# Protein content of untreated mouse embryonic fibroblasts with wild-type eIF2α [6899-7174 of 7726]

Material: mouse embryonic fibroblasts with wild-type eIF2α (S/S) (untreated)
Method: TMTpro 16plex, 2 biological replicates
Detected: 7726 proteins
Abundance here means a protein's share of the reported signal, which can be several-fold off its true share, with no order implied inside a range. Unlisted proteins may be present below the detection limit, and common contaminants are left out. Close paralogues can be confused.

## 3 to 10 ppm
Symbol,Accession,Protein name
A630089N07Rik,A0A338P6J1,RIKEN cDNA A630089N07 gene
Abcd1,P48410,ATP-binding cassette sub-family D member 1
Acvr1,P37172,Activin receptor type-1
Acy3,Q91XE4,N-acyl-aromatic-L-amino acid amidohydrolase (carboxylate-forming)
Adam12,Q61824,Disintegrin and metalloproteinase domain-containing protein 12
Adat2,Q6P6J0,tRNA-specific adenosine deaminase 2
Aff1,O88573,AF4/FMR2 family member 1
Agap1,Q8BXK8,"Arf-GAP with GTPase, ANK repeat and PH domain-containing protein 1"
Agtpbp1,Q641K1,Cytosolic carboxypeptidase 1
Aldh3a1,P47739,"Aldehyde dehydrogenase, dimeric NADP-preferring"
Alg11,Q3TZM9,"GDP-Man:Man(3)GlcNAc(2)-PP-Dol alpha-1,2-mannosyltransferase"
Alg6,Q3TAE8,"Dolichyl pyrophosphate Man9GlcNAc2 alpha-1,3-glucosyltransferase"
Amz2,Q400C8,Archaemetzincin-2
Ank1,Q02357,Ankyrin-1
Ankrd16,A2AS55,Ankyrin repeat domain-containing protein 16
Ankrd49,Q8VE42,Ankyrin repeat domain-containing protein 49
Ap4s1,Q9WVL1,AP-4 complex subunit sigma-1
Apbb1,Q9QXJ1,Amyloid beta precursor protein binding family B member 1
Asnsd1,Q8BFS9,Asparagine synthetase domain-containing protein 1
Asxl2,Q8BZ32,Putative Polycomb group protein ASXL2
Atg12,Q9CQY1,Ubiquitin-like protein ATG12
Atp8,Q7JD02,ATP synthase protein 8
B3galnt2,Q8BG28,"UDP-GalNAc:beta-1,3-N-acetylgalactosaminyltransferase 2"
B4gat1,Q8BWP8,"Beta-1,4-glucuronyltransferase 1"
Bahd1,Q497V6,Bromo adjacent homology domain-containing 1 protein
Bmp2k,Q91Z96,BMP-2-inducible protein kinase
Bod1,Q5SQY2,Biorientation of chromosomes in cell division protein 1
Borcs6,Q9D6W8,BLOC-1-related complex subunit 6
C1galt1,Q9JJ06,Glycoprotein-N-acetylgalactosamine 3-beta-galactosyltransferase 1
C2cd2,E9Q3C1,C2 domain-containing protein 2
C9orf72,Q6DFW0,Guanine nucleotide exchange factor C9orf72 homolog
Cachd1,Q6PDJ1,VWFA and cache domain-containing protein 1
Cacna2d1,O08532,Voltage-dependent calcium channel subunit alpha-2/delta-1
Card19,Q9D1I2,Caspase recruitment domain-containing protein 19
Ccdc141,E9Q8Q6,Coiled-coil domain-containing protein 141
Ccdc32,Q8BS39,Coiled-coil domain-containing protein 32
Ccdc57,Q6PHN1,Coiled-coil domain-containing protein 57
Ccdc77,Q9CZH8,Coiled-coil domain-containing protein 77
Ccdc9b,A3KGF9,Coiled-coil domain-containing protein 9B
Cchcr1,Q8K2I2,Coiled-coil alpha-helical rod protein 1
Ccnc,Q62447,Cyclin-C
Ccny,Q8BGU5,Cyclin-Y
Cdk10,Q3UMM4,Cyclin-dependent kinase 10
Cenpa,O35216,Histone H3-like centromeric protein A
Cep350,E9Q309,Centrosome-associated protein 350
Cept1,Q8BGS7,Choline/ethanolaminephosphotransferase 1
Chic2,Q9D9G3,Cysteine-rich hydrophobic domain-containing protein 2
Chka,O54804,Choline kinase alpha
Cln5,Q3UMW8,Bis(monoacylglycero)phosphate synthase CLN5
Clock,O08785,Circadian locomoter output cycles protein kaput
Cmtm4,Q8CJ61,CKLF-like MARVEL transmembrane domain-containing protein 4
Col5a3,Q920S4,Adipocyte-specific protein 6
Cpap,Q569L8,Centrosomal P4.1-associated protein
Crcp,O35427,DNA-directed RNA polymerase III subunit RPC9
Crtc3,Q91X84,CREB-regulated transcription coactivator 3
Ctdspl,P58465,CTD small phosphatase-like protein
Ctsc,P97821,Dipeptidyl peptidase 1
Cuedc1,Q8R3V6,CUE domain-containing protein 1
D2hgdh,Q8CIM3,"D-2-hydroxyglutarate dehydrogenase, mitochondrial"
Dcbld2,Q91ZV3,"Discoidin, CUB and LCCL domain-containing protein 2"
Dcxr,Q91X52,L-xylulose reductase
Dhrsx,Q8VBZ0,Polyprenol dehydrogenase
Dhx32,Q8BZS9,Putative pre-mRNA-splicing factor ATP-dependent RNA helicase DHX32
Dna2,Q6ZQJ5,DNA replication ATP-dependent helicase/nuclease DNA2
Dnlz,Q9D113,DNL-type zinc finger protein
Donson,Q9QXP4,Protein downstream neighbor of Son
Dtd1,Q9DD18,D-aminoacyl-tRNA deacylase 1
Dusp11,Q6NXK5,RNA/RNP complex-1-interacting phosphatase
Eif2ak3,Q9Z2B5,Eukaryotic translation initiation factor 2-alpha kinase 3
Ephx2,P34914,Bifunctional epoxide hydrolase 2
Eppk1,Q8R0W0,Epiplakin
Ercc5,P35689,DNA excision repair protein ERCC-5
Ero1b,Q8R2E9,ERO1-like protein beta
Eurl,Q9D7G4,Protein EURL homolog
Fam110c,Q8VE94,Protein FAM110C
Fam131b,Q3TY60,Protein FAM131B
Fam13b,Q8K2H3,Protein FAM13B
Fam171a2,A2A699,Protein FAM171A2
Fam3a,Q9D8T0,Protein FAM3A
Fancb,Q5XJY6,Fanconi anemia group B protein homolog
Fbrs,Q8R089,Probable fibrosin-1
Fbxl12,Q9EPX5,F-box/LRR-repeat protein 12
Fbxo5,Q7TSG3,F-box only protein 5
Fgd1,P52734,"FYVE, RhoGEF and PH domain-containing protein 1"
Fgd6,Q69ZL1,"FYVE, RhoGEF and PH domain-containing protein 6"
Fgf2,P15655,Fibroblast growth factor 2
Fmc1,Q9CR13,Protein FMC1 homolog
Foxf1,Q61080,Forkhead box protein F1
Frmd6,Q8C0V9,FERM domain-containing protein 6
Fsd1l,Q8BYN5,FSD1-like protein
Fundc1,Q9DB70,FUN14 domain-containing protein 1
gag-pol,Q1W5W7,Putative gag-pol protein
Galm,Q8K157,Galactose mutarotase
Galnt11,Q921L8,Polypeptide N-acetylgalactosaminyltransferase 11
Gas2,P11862,Growth arrest-specific protein 2
Gdpgp1,Q3TLS3,GDP-D-glucose phosphorylase 1
Get1,Q8K0D7,Guided entry of tail-anchored proteins factor 1
Gorasp1,Q91X51,Golgi reassembly-stacking protein 1
Gstt1,Q64471,Glutathione S-transferase theta-1
Gtpbp2,Q3UJK4,GTP-binding protein 2
H1-2,P15864,Histone H1.2
H60b,B1B212,Histocompatibility antigen 60b
Hacl1,Q9QXE0,2-hydroxyacyl-CoA lyase 1
Hps1,O08983,BLOC-3 complex member HPS1
Hscb,Q8K3A0,Iron-sulfur cluster co-chaperone protein HscB
Iffo2,Q8R2V2,Intermediate filament family orphan 2
Ift88,Q61371,Intraflagellar transport protein 88 homolog
Iigp1,Q9QZ85,Interferon-inducible GTPase 1
Ing2,Q9ESK4,Inhibitor of growth protein 2
Ing5,Q9D8Y8,Inhibitor of growth protein 5
Inhba,Q04998,Inhibin beta A chain
Inpp5a,Q7TNC9,Inositol polyphosphate-5-phosphatase A
Ireb2,Q811J3,Iron-responsive element-binding protein 2
Itfg2,Q91WI7,KICSTOR complex protein ITFG2
Klf6,O08584,Krueppel-like factor 6
Kptn,Q8VCX6,KICSTOR complex protein kaptin
Lcor,F6RGI3,Ligand dependent nuclear receptor corepressor
Lhfpl6,Q8BM86,LHFPL tetraspan subfamily member 6 protein
Limk2,O54785,LIM domain kinase 2
Lrig1,P70193,Leucine-rich repeats and immunoglobulin-like domains protein 1
Lrrcc1,Q69ZB0,Leucine-rich repeat and coiled-coil domain-containing protein 1
Lzts2,Q91YU6,Leucine zipper putative tumor suppressor 2
Map2k5,Q9WVS7,Dual specificity mitogen-activated protein kinase kinase 5
Masp1,P98064,Mannan-binding lectin serine protease 1
Mcrip2,Q9CQB2,MAPK regulated corepressor interacting protein 2
Mdfic,Q8BX65,MyoD family inhibitor domain-containing protein
Mef2a,Q60929,Myocyte-specific enhancer factor 2A
Mettl25b,Q8BZG5,Methyltransferase-like protein 25B
Mettl4,Q3U034,N(6)-adenine-specific methyltransferase METTL4
Mex3a,G3UYU0,Mex3 RNA binding family member A
Mid1ip1,Q9CQ20,Mid1-interacting protein 1
Mier3,Q3UHF3,Mesoderm induction early response protein 3
Mmadhc,Q99LS1,Cobalamin trafficking protein CblD
Mndal,A0A1Z3MHX2,MndaL
Mrpl27,Q99N92,Large ribosomal subunit protein bL27m
Mrpl48,Q8JZS9,Large ribosomal subunit protein mL48
Mrs2,Q5NCE8,"Magnesium transporter MRS2 homolog, mitochondrial"
Mterf3,Q8R3J4,"Transcription termination factor 3, mitochondrial"
Mtmr14,Q8VEL2,"Phosphatidylinositol-3,5-bisphosphate 3-phosphatase MTMR14"
Nat9,Q3UG98,Alpha/beta-tubulin-N-acetyltransferase 9
Nckap5l,Q6GQX2,Nck-associated protein 5-like
Neil1,Q8K4Q6,Endonuclease 8-like 1
Nemp1,Q6ZQE4,Nuclear envelope integral membrane protein 1
Nfkbia,Q9Z1E3,NF-kappa-B inhibitor alpha
Nhsl3,A2A7S8,NHS-like protein 3
Niban1,Q3UW53,Protein Niban 1
Ninj1,O70131,Ninjurin-1
Nipa1,Q8BHK1,Magnesium transporter NIPA1
Nme4,Q9WV84,"Nucleoside diphosphate kinase, mitochondrial"
Nphp3,Q7TNH6,Nephrocystin-3
Nphp4,P59240,Nephrocystin-4
Npr2,Q6VVW5,Atrial natriuretic peptide receptor 2
Nt5e,Q61503,5'-nucleotidase
Nxt2,Q3UNA4,NTF2-related export protein 2
Ophn1,Q99J31,Oligophrenin-1
Ostm1,Q8BGT0,Osteopetrosis-associated transmembrane protein 1
Pabir1,Q9DB52,P2R1A-PPP2R2A-interacting phosphatase regulator 1
Pcbp3,P57722,Poly(rC)-binding protein 3
Pcgf1,Q8R023,Polycomb group RING finger protein 1
Peli1,Q8C669,E3 ubiquitin-protein ligase pellino homolog 1
Phlda3,Q9WV95,Pleckstrin homology-like domain family A member 3
Pigo,Q9JJI6,"GPI ethanolamine phosphate transferase 3, catalytic subunit"
Pigq,Q9QYT7,Phosphatidylinositol N-acetylglucosaminyltransferase subunit Q
Pja1,O55176,E3 ubiquitin-protein ligase Praja-1
Plch1,Q4KWH5,"1-phosphatidylinositol 4,5-bisphosphate phosphodiesterase eta-1"
Plekhg2,Q6KAU7,Pleckstrin homology domain-containing family G member 2
Plscr2,Q9DCW2,Phospholipid scramblase 2
Plxna4,Q80UG2,Plexin-A4
Pnkd,Q69ZP3,Probable thioesterase PNKD
Pnpla2,Q8BJ56,Patatin-like phospholipase domain-containing protein 2
Polr2f,P61219,"DNA-directed RNA polymerases I, II, and III subunit RPABC2"
Polr3k,Q9CQZ7,DNA-directed RNA polymerase III subunit RPC10
Ppm1l,Q8BHN0,Protein phosphatase 1L
Prkab2,Q6PAM0,5'-AMP-activated protein kinase subunit beta-2
Psmb9,P28076,Proteasome subunit beta type-9
Ptdss1,Q99LH2,Phosphatidylserine synthase 1
Ptrhd1,D3Z4S3,Putative peptidyl-tRNA hydrolase PTRHD1
Pusl1,A2ADA5,tRNA pseudouridine synthase-like 1
Rasa4,Q6PFQ7,Ras GTPase-activating protein 4
Rdh14,Q9ERI6,Retinol dehydrogenase 14
Reep3,Q99KK1,Receptor expression-enhancing protein 3
Rfwd3,Q8CIK8,E3 ubiquitin-protein ligase RFWD3
Rgp1,Q8BHT7,RAB6A-GEF complex partner protein 2
Rhbdf1,Q6PIX5,Inactive rhomboid protein 1
Rhob,P62746,Rho-related GTP-binding protein RhoB
Rmdn2,Q8BSE0,Regulator of microtubule dynamics protein 2
Rnf146,Q9CZW6,E3 ubiquitin-protein ligase RNF146
Rnf7,Q9WTZ1,RING-box protein 2
Robo1,O89026,Roundabout homolog 1
Sbf2,E9PXF8,Myotubularin-related protein 13
Sdhaf3,Q8BQU3,"Succinate dehydrogenase assembly factor 3, mitochondrial"
Sema4c,Q64151,Semaphorin-4C
Serinc1,Q9QZI8,Serine incorporator 1
Setd6,Q9CWY3,N-lysine methyltransferase SETD6
Sfmbt1,Q9JMD1,Scm-like with four MBT domains protein 1
Sft2d3,Q9CSV6,Vesicle transport protein SFT2C
Sgo1,Q9CXH7,Shugoshin 1
Shtn1,Q8K2Q9,Shootin-1
Sidt2,Q8CIF6,SID1 transmembrane family member 2
Six4,Q61321,Homeobox protein SIX4
Slc23a2,Q9EPR4,Solute carrier family 23 member 2
Slc25a30,Q9CR58,Kidney mitochondrial carrier protein 1
Slc6a8,Q8VBW1,Sodium- and chloride-dependent creatine transporter 1
Slc9a1,Q61165,Sodium/hydrogen exchanger 1
Slx4,Q6P1D7,Structure-specific endonuclease subunit SLX4
Smad2,Q62432,Mothers against decapentaplegic homolog 2
Smim7,Q5RKS2,Small integral membrane protein 7
Smurf1,Q9CUN6,E3 ubiquitin-protein ligase SMURF1
Snupn,Q80W37,Snurportin-1
Spns1,Q8R0G7,Protein spinster homolog 1
Ssh1,Q76I79,Protein phosphatase Slingshot homolog 1
St3gal5,O88829,"Lactosylceramide alpha-2,3-sialyltransferase"
Stk17b,Q8BG48,Serine/threonine-protein kinase 17B
Suco,Q8C341,SUN domain-containing ossification factor
Tbc1d22b,Q80VE5,"TBC1 domain family, member 22B"
Tbx18,Q9EPZ6,T-box transcription factor TBX18
Tcf4,A0A0J9YUP9,Transcription factor 4
Tef,Q9JLC6,Thyrotroph embryonic factor
Tet3,Q8BG87,Methylcytosine dioxygenase TET3
Tfb1m,Q8JZM0,"Dimethyladenosine transferase 1, mitochondrial"
Tfpt,Q3U1J1,TCF3 fusion partner homolog
Thnsl1,Q8BH55,Threonine synthase-like 1
Thumpd2,Q9CZB3,U6 snRNA (guanine-N(2))-methyltransferase THUMPD2
Tmbim6,Q9D2C7,Bax inhibitor 1
Tmem161b,Q8C2L6,Transmembrane protein 161B
Tmem186,Q9CR76,Transmembrane protein 186
Tmem192,Q9CXT7,Transmembrane protein 192
Tmem205,Q91XE8,Transmembrane protein 205
Tmem39b,Q810L4,Transmembrane protein 39B
Tmem41a,Q9D8U2,Transmembrane protein 41A
Tmem9,Q9CR23,Proton-transporting V-type ATPase complex assembly regulator TMEM9
Tnfrsf12a,Q9CR75,Tumor necrosis factor receptor superfamily member 12A
Tns1,E9Q0S6,Tensin-1
Tob1,Q61471,Protein Tob1
Togaram1,Q6A070,TOG array regulator of axonemal microtubules protein 1
Tom1l1,Q923U0,TOM1-like protein 1
Top3a,O70157,DNA topoisomerase 3-alpha
Topors,Q80Z37,E3 ubiquitin-protein ligase Topors
Tpgs2,Q66JT5,Tubulin polyglutamylase complex subunit 2
Traf3ip1,Q149C2,TRAF3-interacting protein 1
Traf5,P70191,TNF receptor-associated factor 5
Traip,Q8VIG6,E3 ubiquitin-protein ligase TRAIP
Trak2,Q8BZ57,Trafficking kinesin-binding protein 2
Trdmt1,O55055,tRNA (cytosine(38)-C(5))-methyltransferase
Trex1,Q91XB0,Three-prime repair exonuclease 1
Trim12c,Q8CC73,Uncharacterized protein
Trim2,Q9ESN6,Tripartite motif-containing protein 2
Trim41,Q5NCC3,E3 ubiquitin-protein ligase TRIM41
Trim65,Q8BFW4,E3 ubiquitin-protein ligase TRIM65
Trmt2b,Q8BQJ6,tRNA (uracil-5-)-methyltransferase homolog B
Tysnd1,Q9DBA6,Peroxisomal leader peptide-processing protease
Ubtd2,Q6PGH0,Ubiquitin domain-containing protein 2
Usp6nl,Q80XC3,USP6 N-terminal-like protein
Vill,Q91YD6,Villin-like protein
Wasf3,Q8VHI6,Actin-binding protein WASF3
Wdcp,Q6NV72,WD repeat and coiled-coil-containing protein
Wfs1,P56695,Wolframin
Wwtr1,Q9EPK5,WW domain-containing transcription regulator protein 1
Xkr5,Q5GH66,XK-related protein 5
Xylt2,Q9EPL0,Xylosyltransferase 2
Yif1b,Q9CX30,Protein YIF1B
Yipf1,Q91VU1,Protein YIPF1
Zbtb20,Q8K0L9,Zinc finger and BTB domain-containing protein 20
Zdhhc16,Q9ESG8,Palmitoyltransferase ZDHHC16
Zdhhc21,Q9D270,Palmitoyltransferase ZDHHC21
Zdhhc8,Q5Y5T5,Palmitoyltransferase ZDHHC8
Zfand5,O88878,AN1-type zinc finger protein 5
Zfp407,G3UVV3,Zinc finger protein 407
Zfp64,Q99KE8,Zinc finger protein 64
Zfyve21,Q8VCM3,Zinc finger FYVE domain-containing protein 21
Zkscan3,Q91VW9,Zinc finger protein with KRAB and SCAN domains 3
Znf462,B1AWL2,Zinc finger protein 462
Znf496,Q5SXI5,Zinc finger protein 496
Znf503,Q7TMA2,Zinc finger protein 503
Znf536,Q8K083,Zinc finger protein 536
Zrsr2-ps1,Q64707,U2 small nuclear ribonucleoprotein auxiliary factor 35 kDa subunit-related protein 2-like